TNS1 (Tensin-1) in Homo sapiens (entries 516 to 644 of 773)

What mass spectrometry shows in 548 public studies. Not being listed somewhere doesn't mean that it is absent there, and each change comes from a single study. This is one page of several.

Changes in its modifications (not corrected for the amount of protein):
S1024 phosphorylation (Q9HBL0): human retinal pigment epithelial cells; USP7 inhibitor (4 h) vs untreated: 1.4x lower (n=2)
S1024 phosphorylation (Q9HBL0): human retinal pigment epithelial cells; okadaic acid vs untreated: 1.5x lower (n=3)
S1024 phosphorylation (Q9HBL0): human RPE-1 retinal pigment epithelial cells; DYRK1A(WT)-SFB overexpression vs parental: 1.5x higher (n=4)
S1024 phosphorylation (Q9HBL0): human RPE-1 retinal pigment epithelial cells; kinase-dead DYRK1A(K188R)-SFB vs wild-type DYRK1A-SFB overexpression: 1.8x lower (n=4)
S1024 phosphorylation (Q9HBL0): human skin-derived mast cells cultured from skin; SCF (8 min) vs untreated: 6.8x higher (n=3)
S1024 phosphorylation (Q9HBL0): human skin-derived mast cells cultured from skin; SCF (30 min) vs untreated: 4.7x higher (n=3)
S1024 phosphorylation (Q9HBL0): human skin-derived mast cells cultured from foreskin tissue; SCF (8 min) vs untreated: 6.8x higher (n=3)
S1024 phosphorylation (Q9HBL0): human skin-derived mast cells cultured from foreskin tissue; SCF (30 min) vs untreated: 4.7x higher (n=3)
S1032 phosphorylation (Q9HBL0): human 59M ovarian cancer cells; CT45 siRNA vs control siRNA, carboplatin: 1.8x higher (n=4)
S1032 phosphorylation (Q9HBL0): human BT-474 cells; 10% serum (10 min) vs untreated: 2.3x lower (n=4)
S1032 phosphorylation (Q9HBL0): human cardiac myocytes (HCM) in culture; 10% serum (10 min) vs untreated: 2.3x lower (n=4)
S1032 phosphorylation (Q9HBL0): left ventricle myocardium of adult humans; advanced heart failure vs non-failing control: 2.1x higher (n=8)
S1032 phosphorylation (Q9HBL0): human ML-1 cells; 10% serum (10 min) vs untreated: 3.4x lower (n=4)
S1032 phosphorylation (Q9HBL0): human retinal pigment epithelial cells; USP7 inhibitor (2 h) vs untreated: 1.5x lower (n=3)
S1032 phosphorylation (Q9HBL0): human retinal pigment epithelial cells; USP7 inhibitor (4 h) vs untreated: 1.6x lower (n=2)
S1032 phosphorylation (Q9HBL0): human retinal pigment epithelial cells; okadaic acid vs untreated: 1.9x lower (n=3)
S1037 phosphorylation (Q9HBL0): human cardiac myocytes (HCM) in culture; 10% serum (10 min) vs untreated: 5.4x higher (n=4)
S1037 phosphorylation (Q9HBL0): human foreskin fibroblast HFF-1 cells; monkeypox virus infection (12 h) vs mock: 3.7x higher (n=5)
S1040 phosphorylation (Q9HBL0): human BT-474 cells; 10% serum (10 min) vs untreated: 4.7x higher (n=4)
S1040 phosphorylation (Q9HBL0): human cardiac myocytes (HCM) in culture; 10% serum (10 min) vs untreated: 2.8x higher (n=4)
S1040 phosphorylation (Q9HBL0): human foreskin fibroblast HFF-1 cells; monkeypox virus infection (12 h) vs mock: 2.2x lower (n=5)
S1040 phosphorylation (Q9HBL0): human retinal pigment epithelial cells; USP7 inhibitor (4 h) vs untreated: 1.5x lower (n=2)
S1040 phosphorylation (Q9HBL0): human retinal pigment epithelial cells; okadaic acid vs untreated: 1.7x lower (n=3)
S1040 phosphorylation (Q9HBL0): human skin-derived mast cells cultured from skin; SCF (8 min) vs untreated: quantified only in SCF 8 min (n=3)
S1040 phosphorylation (Q9HBL0): human skin-derived mast cells cultured from skin; SCF (30 min) vs untreated: quantified only in SCF 30 min (n=3)
S1040 phosphorylation (Q9HBL0): human skin-derived mast cells cultured from foreskin tissue; SCF (8 min) vs untreated: quantified only in SCF 8 min (n=3)
S1040 phosphorylation (Q9HBL0): human skin-derived mast cells cultured from foreskin tissue; SCF (30 min) vs untreated: quantified only in SCF 30 min (n=3)
S1045 phosphorylation (Q9HBL0): human BT-474 cells; 10% serum (10 min) vs untreated: 4.7x higher (n=4)
S1045 phosphorylation (Q9HBL0): human cardiac myocytes (HCM) in culture; 10% serum (10 min) vs untreated: 2.7x higher (n=4)
S1045 phosphorylation (Q9HBL0): human skin-derived mast cells cultured from skin; SCF (8 min) vs untreated: quantified only in SCF 8 min (n=3)
S1045 phosphorylation (Q9HBL0): human skin-derived mast cells cultured from skin; SCF (30 min) vs untreated: quantified only in SCF 30 min (n=3)
S1045 phosphorylation (Q9HBL0): human skin-derived mast cells cultured from foreskin tissue; SCF (8 min) vs untreated: quantified only in SCF 8 min (n=3)
S1045 phosphorylation (Q9HBL0): human skin-derived mast cells cultured from foreskin tissue; SCF (30 min) vs untreated: quantified only in SCF 30 min (n=3)
S1051 phosphorylation (Q9HBL0): human cardiac myocytes (HCM) in culture; 10% serum (10 min) vs untreated: 2.7x lower (n=4)
S1087 phosphorylation (Q9HBL0): human RPE1 epithelial cells; DYRK1B-SFB overexpression (doxycycline, 36 h) vs DYRK1B control line: 1.4x higher (n=2)
S1088 phosphorylation (Q9HBL0): human cardiac organoids derived from pluripotent stem cells in culture; nifedipine vs DMSO control: 4.3x lower (n=4)
S1088 phosphorylation (Q9HBL0): human OVCAR5 ovarian cancer cells; cisplatin for 24 h vs untreated, V5 control cells: 3.1x higher (n=4)
S1088 phosphorylation (Q9HBL0): human skin-derived mast cells cultured from skin; SCF (8 min) vs untreated: 3.5x higher (n=3)
S1088 and/or S1092 phosphorylation (Q9HBL0): differentiated human SGBS adipocytes at day 12 vs human SGBS preadipocytes; differentiated adipocytes (solvent) vs preadipocytes: 1.8x higher (n=4)
S1096 phosphorylation (Q9HBL0): differentiated human SGBS adipocytes at day 12; 2 µM rosiglitazone vs solvent control: 2.7x lower (n=4)
S1152 phosphorylation (Q9HBL0): human RPE1 epithelial cells; DYRK1B-SFB overexpression (doxycycline, 36 h) vs DYRK1B control line: 2x higher (n=2)
S1223 phosphorylation (Q9HBL0): human 59M ovarian cancer cells; CT45 siRNA vs control siRNA, untreated: 1.8x higher (n=4)
S1223 phosphorylation (Q9HBL0): human 59M ovarian cancer cells; CT45 siRNA vs control siRNA, carboplatin: 1.7x higher (n=4)
S1223 phosphorylation (Q9HBL0): left ventricle myocardium of adult humans; advanced heart failure vs non-failing control: 2.2x lower (n=8)
S1223 phosphorylation (Q9HBL0): human foreskin fibroblast HFF-1 cells; monkeypox virus infection (24 h) vs mock: 3.2x lower (n=5)
S1223 phosphorylation (Q9HBL0): human RPE-1 retinal pigment epithelial cells; DYRK1A(WT)-SFB overexpression vs parental: 1.8x higher (n=4)
S1223 phosphorylation (Q9HBL0): human RPE-1 retinal pigment epithelial cells; kinase-dead DYRK1A(K188R)-SFB vs wild-type DYRK1A-SFB overexpression: 2.7x lower (n=4)
S1223 and/or S1228 phosphorylation (Q9HBL0): differentiated human SGBS adipocytes at day 12 vs human SGBS preadipocytes; differentiated adipocytes (solvent) vs preadipocytes: 4.4x lower (n=4)
S1228 phosphorylation (Q9HBL0): human 59M ovarian cancer cells; CT45 siRNA vs control siRNA, untreated: 2.9x higher (n=4)
S1228 phosphorylation (Q9HBL0): human 59M ovarian cancer cells; CT45 siRNA vs control siRNA, carboplatin: 4.3x higher (n=4)
S1228 phosphorylation (Q9HBL0): human foreskin fibroblast HFF-1 cells; monkeypox virus infection (24 h) vs mock: 1.8x lower (n=5)
S1228 phosphorylation (Q9HBL0): human ML-1 cells; 10% serum (10 min) vs untreated: 1.6x lower (n=4)
S1228 phosphorylation (Q9HBL0): human retinal pigment epithelial cells; USP7 inhibitor (4 h) vs untreated: 1.8x higher (n=2)
S1228 phosphorylation (Q9HBL0): human retinal pigment epithelial cells; okadaic acid vs untreated: 1.5x higher (n=3)
S1228 phosphorylation (Q9HBL0): human RPE-1 retinal pigment epithelial cells; DYRK1A(WT)-SFB overexpression vs parental: 1.4x higher (n=4)
S1228 phosphorylation (Q9HBL0): human RPE-1 retinal pigment epithelial cells; kinase-dead DYRK1A(K188R)-SFB vs wild-type DYRK1A-SFB overexpression: 2x lower (n=4)
S1228 phosphorylation (Q9HBL0): human skin-derived mast cells cultured from skin; SCF (8 min) vs untreated: 2x lower (n=3)
S1239 phosphorylation (Q9HBL0): human cardiac myocytes (HCM) in culture; 10% serum (10 min) vs untreated: 1.8x lower (n=4)
S1239 phosphorylation (Q9HBL0): differentiated human SGBS adipocytes at day 12; 2 µM rosiglitazone vs solvent control: 1.8x lower (n=4)
S1261 phosphorylation (Q9HBL0): differentiated human SGBS adipocytes at day 12; 2 µM rosiglitazone vs solvent control: 3x higher (n=4)
S1281 phosphorylation (Q9HBL0): human HCT116 cells; Salmonella infection (30 min) vs uninfected: 1.8x lower (n=3)
S1281 phosphorylation (Q9HBL0): human HCT116 cells; Salmonella infection for 2 h vs 30 min: 1.7x higher (n=3)
S1281 phosphorylation (Q9HBL0): human foreskin fibroblast HFF-1 cells; monkeypox virus infection (24 h) vs mock: 1.7x lower (n=5)
S1281 phosphorylation (Q9HBL0): human MCF7 breast cancer cells; long-term estrogen-deprived (LTED) vs parental, both serum-starved and unstimulated: 45x lower (n=3)
S1281 phosphorylation (Q9HBL0): human MCF7 breast cancer cells; tamoxifen-resistant (TAMR) vs parental, both serum-starved and unstimulated: 10x lower (n=3)
S1281 phosphorylation (Q9HBL0): human ML-1 cells; 10% serum (10 min) vs untreated: 1.6x lower (n=4)
S1281 phosphorylation (Q9HBL0): human OVCAR5 ovarian cancer cells; cisplatin for 24 h vs untreated, V5 control cells: 1.5x lower (n=4)
S1281 phosphorylation (Q9HBL0): human retinal pigment epithelial cells; USP7 inhibitor (4 h) vs untreated: 1.4x higher (n=2)
S1281 phosphorylation (Q9HBL0): human RPE1 epithelial cells; DYRK1B-SFB overexpression (doxycycline, 36 h) vs DYRK1B control line: 1.4x higher (n=2)
S1281 phosphorylation (Q9HBL0): human RPE-1 retinal pigment epithelial cells; kinase-dead DYRK1A(K188R)-SFB vs wild-type DYRK1A-SFB overexpression: 1.5x lower (n=4)
S1281 phosphorylation (Q9HBL0): differentiated human SGBS adipocytes at day 12 vs human SGBS preadipocytes; differentiated adipocytes (solvent) vs preadipocytes: 350x lower (n=4)
S1281 phosphorylation (Q9HBL0): human skin-derived mast cells cultured from skin; SCF (8 min) vs untreated: 3.1x lower (n=3)
S1281 phosphorylation (Q9HBL0): human skin-derived mast cells cultured from skin; SCF (30 min) vs untreated: 3x lower (n=3)
S1281 phosphorylation (Q9HBL0): human skin-derived mast cells cultured from foreskin tissue; SCF (8 min) vs untreated: 3.1x lower (n=3)
S1281 phosphorylation (Q9HBL0): human skin-derived mast cells cultured from foreskin tissue; SCF (30 min) vs untreated: 3x lower (n=3)
S1296 phosphorylation (Q9HBL0): human skin-derived mast cells cultured from skin; SCF (8 min) vs untreated: 3.2x higher (n=3)
S1296 phosphorylation (Q9HBL0): human skin-derived mast cells cultured from skin; SCF (30 min) vs untreated: 4.2x higher (n=3)
S1296 phosphorylation (Q9HBL0): human skin-derived mast cells cultured from foreskin tissue; SCF (8 min) vs untreated: 3.2x higher (n=3)
S1296 phosphorylation (Q9HBL0): human skin-derived mast cells cultured from foreskin tissue; SCF (30 min) vs untreated: 4.2x higher (n=3)
S1373 phosphorylation (Q9HBL0): human DLD-1 cells; 10% serum (10 min) vs untreated: 2.1x lower (n=4)
S1373 phosphorylation (Q9HBL0): human HCT116 cells; Salmonella infection (30 min) vs uninfected: 2.8x lower (n=3)
S1373 phosphorylation (Q9HBL0): human MIA PaCa-2 pancreatic cancer cells; MRTX1257 (24 h) vs DMSO: 1.5x higher (n=4)
S1373 phosphorylation (Q9HBL0): human OVCAR5 ovarian cancer cells; cisplatin for 24 h vs untreated, V5-CT45 cells: 2.2x lower (n=4)
S1373 phosphorylation (Q9HBL0): human retinal pigment epithelial cells; USP7 inhibitor (2 h) vs untreated: 1.4x lower (n=3)
S1373 phosphorylation (Q9HBL0): human retinal pigment epithelial cells; okadaic acid vs untreated: 1.6x higher (n=3)
S1373 phosphorylation (Q9HBL0): human RPE-1 retinal pigment epithelial cells; kinase-dead DYRK1A(K188R)-SFB vs wild-type DYRK1A-SFB overexpression: 1.5x lower (n=4)
S1373 phosphorylation (Q9HBL0): differentiated human SGBS adipocytes at day 12 vs human SGBS preadipocytes; differentiated adipocytes (solvent) vs preadipocytes: 3.9x higher (n=4)
S1373 phosphorylation (Q9HBL0): human skin-derived mast cells cultured from skin; SCF (8 min) vs untreated: 4.2x lower (n=3)
S1373 phosphorylation (Q9HBL0): human skin-derived mast cells cultured from skin; SCF (30 min) vs untreated: 4.3x lower (n=3)
S1373 phosphorylation (Q9HBL0): human skin-derived mast cells cultured from foreskin tissue; SCF (8 min) vs untreated: 4.2x lower (n=3)
S1373 phosphorylation (Q9HBL0): human skin-derived mast cells cultured from foreskin tissue; SCF (30 min) vs untreated: 4.3x lower (n=3)
S1375 phosphorylation (Q9HBL0): differentiated human SGBS adipocytes at day 12; 2 µM rosiglitazone vs solvent control: 4.4x lower (n=4)
S1375 phosphorylation (Q9HBL0): differentiated human SGBS adipocytes at day 12 vs human SGBS preadipocytes; differentiated adipocytes (solvent) vs preadipocytes: 17x lower (n=4)
S1398 phosphorylation (Q9HBL0): human 59M ovarian cancer cells; CT45 siRNA vs control siRNA, carboplatin: 1.9x higher (n=4)
S1398 phosphorylation (Q9HBL0): human cardiac myocytes (HCM) in culture; 10% serum (10 min) vs untreated: 1.9x higher (n=4)
S1398 phosphorylation (Q9HBL0): differentiated human SGBS adipocytes at day 12; 2 µM rosiglitazone vs solvent control: quantified only in solvent (n=4)
S1401 phosphorylation (Q9HBL0): human 59M ovarian cancer cells; CT45 siRNA vs control siRNA, untreated: 1.9x higher (n=4)
S1401 phosphorylation (Q9HBL0): human DLD-1 cells; 10% serum (10 min) vs untreated: 1.7x lower (n=4)
S1401 phosphorylation (Q9HBL0): human H1944 lung adenocarcinoma cells grown after hormone deprivation; hydrocortisone (2.75 µM, 48 h) vs vehicle: 3.3x higher (n=3)
S1401 phosphorylation (Q9HBL0): human HCT116 cells; Salmonella infection (30 min) vs uninfected: 3x lower (n=3)
S1401 phosphorylation (Q9HBL0): human skin-derived mast cells cultured from skin; SCF (8 min) vs untreated: 3.3x lower (n=3)
S1401 phosphorylation (Q9HBL0): human skin-derived mast cells cultured from foreskin tissue; SCF (8 min) vs untreated: 3.3x lower (n=3)
S1411 phosphorylation (Q9HBL0): human BT-474 cells; 10% serum (10 min) vs untreated: 5.1x lower (n=4)
S1411 phosphorylation (Q9HBL0): human cardiac myocytes (HCM) in culture; 10% serum (10 min) vs untreated: 31x lower (n=4)
S1411 phosphorylation (Q9HBL0): human foreskin fibroblast HFF-1 cells; monkeypox virus infection (12 h) vs mock: 2.1x lower (n=5)
S1411 phosphorylation (Q9HBL0): human foreskin fibroblast HFF-1 cells; monkeypox virus infection (24 h) vs mock: 4.7x lower (n=5)
S1411 phosphorylation (Q9HBL0): differentiated human SGBS adipocytes at day 12; 2 µM rosiglitazone vs solvent control: 2.6x lower (n=4)
S1413 phosphorylation (Q9HBL0): differentiated human SGBS adipocytes at day 12; 2 µM rosiglitazone vs solvent control: 2.2x lower (n=4)
S1418 phosphorylation (Q9HBL0): human HaCaT cells; 10% serum (10 min) vs untreated: 4x lower (n=4)
S1418 phosphorylation (Q9HBL0): human HCT116 cells; Salmonella infection (30 min) vs uninfected: 2.1x lower (n=3)
S1418 phosphorylation (Q9HBL0): human foreskin fibroblast HFF-1 cells; monkeypox virus infection (24 h) vs mock: 2.7x lower (n=5)
S1418 phosphorylation (Q9HBL0): human retinal pigment epithelial cells; okadaic acid vs untreated: 1.4x higher (n=3)
S1418 phosphorylation (Q9HBL0): human RPE1 epithelial cells; DYRK1B-SFB overexpression (doxycycline, 36 h) vs DYRK1B control line: 1.3x lower (n=2)
S1418 phosphorylation (Q9HBL0): human RPE-1 retinal pigment epithelial cells; kinase-dead DYRK1A(K188R)-SFB vs wild-type DYRK1A-SFB overexpression: 1.5x lower (n=4)
S1418 phosphorylation (Q9HBL0): differentiated human SGBS adipocytes at day 12; 2 µM rosiglitazone vs solvent control: 2x lower (n=4)
S1418 phosphorylation (Q9HBL0): differentiated human SGBS adipocytes at day 12 vs human SGBS preadipocytes; differentiated adipocytes (solvent) vs preadipocytes: 1.6x higher (n=4)
S1418 phosphorylation (Q9HBL0): human skin-derived mast cells cultured from skin; SCF (8 min) vs untreated: 2.7x lower (n=3)
S1431 phosphorylation (Q9HBL0): human RPE1 epithelial cells; DYRK1B-SFB overexpression (doxycycline, 36 h) vs DYRK1B control line: 2.1x lower (n=2)
S1431 phosphorylation (Q9HBL0): differentiated human SGBS adipocytes at day 12; 2 µM rosiglitazone vs solvent control: 2.6x lower (n=4)
S1431 phosphorylation (Q9HBL0): differentiated human SGBS adipocytes at day 12 vs human SGBS preadipocytes; differentiated adipocytes (solvent) vs preadipocytes: 2.6x higher (n=4)
S1453 phosphorylation (Q9HBL0): differentiated human SGBS adipocytes at day 12; 2 µM rosiglitazone vs solvent control: 2.7x higher (n=4)
S1475 phosphorylation (Q9HBL0): human cardiac myocytes (HCM) in culture; 10% serum (10 min) vs untreated: 56x lower (n=4)
S1485 phosphorylation (Q9HBL0): human 59M ovarian cancer cells; CT45 siRNA vs control siRNA, untreated: 1.5x higher (n=4)
S1485 phosphorylation (Q9HBL0): human foreskin fibroblast HFF-1 cells; monkeypox virus infection (24 h) vs mock: 2x lower (n=5)
S1485 phosphorylation (Q9HBL0): human OVCAR5 ovarian cancer cells; cisplatin for 24 h vs untreated, V5-CT45 cells: 3x lower (n=4)
S1485 phosphorylation (Q9HBL0): human retinal pigment epithelial cells; USP7 inhibitor (2 h) vs untreated: 1.5x higher (n=3)
S1485 phosphorylation (Q9HBL0): human retinal pigment epithelial cells; USP7 inhibitor (4 h) vs untreated: 1.5x higher (n=2)
S1485 phosphorylation (Q9HBL0): human RPE1 epithelial cells; DYRK1B-SFB overexpression (doxycycline, 36 h) vs DYRK1B control line: 1.6x higher (n=2)
S1485 phosphorylation (Q9HBL0): human RPE-1 retinal pigment epithelial cells; DYRK1A(WT)-SFB overexpression vs parental: 1.6x higher (n=4)